## Metabolites in kidney of sedentary adult female F344 rats (reversed-phase LC-MS, positive mode)

Kidneys were collected from adult female Fischer 344 rats that served as sedentary controls in an 8-week treadmill endurance training study. The control rats were placed on a stationary treadmill for 15 minutes a day, five days a week, to match the handling of the trained animals. The powdered tissue was profiled by untargeted reversed-phase liquid chromatography–mass spectrometry in positive ion mode, which favours lipids and other readily protonated molecules.

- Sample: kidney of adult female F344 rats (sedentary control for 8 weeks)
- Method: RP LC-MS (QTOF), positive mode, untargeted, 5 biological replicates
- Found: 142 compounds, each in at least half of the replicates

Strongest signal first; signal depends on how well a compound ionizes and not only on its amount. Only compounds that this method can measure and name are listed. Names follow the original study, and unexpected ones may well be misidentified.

- PC 34:1
- CAR 18:1
- LPC 16:0
- DG 36:3
- CAR 18:0
- CAR 16:0
- LPC 18:1
- PC 38:6
- Hypoxanthine
- DG 34:2
- PC 36:3
- SM 34:2;O2
- LPC 20:4
- LPC 18:2
- PC 36:4
- CAR 18:2
- PC 32:0
- PC 36:2
- CAR 4:0
- CAR 2:0
- PC 28:0
- Glycerophosphocholine
- SM 42:2;O2
- CAR 14:0
- DG 34:1
- PC 40:6
- PC 32:1
- CAR 16:1
- Glycocholic acid
- LPC 20:3
- Deoxyguanosine
- Pantothenic acid
- MG 18:1
- LPC 17:0
- DG 18:1_18:1
- CAR 3:0
- PC 34:3
- Choline
- Valine
- PC 34:4
- CAR 5:0
- CAR 14:1
- Carnitine
- PC 32:2
- CAR 12:0
- CAR 16:2
- LPC 16:1
- SM 42:1;O2
- CAR 4:0;OH
- Nicotinamide
- CAR 20:0
- Creatine
- DG 32:1
- MG 16:0
- Hippuric acid
- DG 32:0
- Guanine
- SM 40:1;O2
- CAR 6:0
- GMP
- LPC 15:0
- Inosine
- PC 35:2
- gamma-Glutamylleucine
- LPC 14:0
- Cholesterol
- LPC 20:0
- Sphingosine
- FA 18:1
- Proline
- CAR 14:2
- Uracil
- Uric acid
- Tryptophan
- 5'-Methylthioadenosine
- CAR 10:0
- PC 40:8
- SM 36:2;O2
- SM 32:1;O2
- CAR 8:0
- SM 36:1;O2
- LPE 18:0
- PC 30:0
- Leucine
- Pyroglutamic acid
- CAR 16:3
- CAR 5:0;OH
- CAR 12:1
- Leu-Pro
- Ile-Pro
- Sphingosine 1-phosphate
- LPE 18:2
- gamma-Glutamylisoleucine
- Isoleucine
- Leucine or Isoleucine
- Glu-Phe
- 25-Hydroxycholesterol
- MG 14:0
- Methionine
- SM 36:3;O2
- Glucose
- SM 32:2;O2
- CAR 8:0;OH
- Sphinganine
- Ile-Ile
- Spermidine
- Dimethylglycine
- Ornithine
- gamma-Glutamylmethionine
- alpha-Tocopherol
- gamma-Glutamyltyrosine
- Indoleacetic acid
- CAR 10:1
- Urocanic acid
- N-Acetylserine
- CAR 5:1
- Uridine
- Cytidine
- N-Lauroylglycine
- Biliverdin
- Spermine
- Ile-Val
- CAR 10:0;OH
- Ser-Leu
- N-Acetylneuraminic acid
- Indole-3-propionic acid
- Urobilin
- Aminobutyric acid
- Glutamine
- Ala-Leu
- SM 35:1;O2
- Phe-Trp
- Pyridoxamine
- Serotonin
- CAR 11:0
- Citric acid
- 2-Aminocaprylic acid
- dUMP
- Thyroxine
- Lysine
- CAR 8:1
- CAR 9:0

Phosphatidylcholines, lysophosphatidylcholines and a long series of acylcarnitines dominate the top of the list, consistent with the kidney's heavy reliance on fatty acid oxidation and the carnitine shuttle. Purine breakdown products such as hypoxanthine also rank high. Whole kidney contains blood, so some circulating metabolites, such as hippuric acid and glycocholic acid, may partly come from plasma or filtrate rather than renal cells.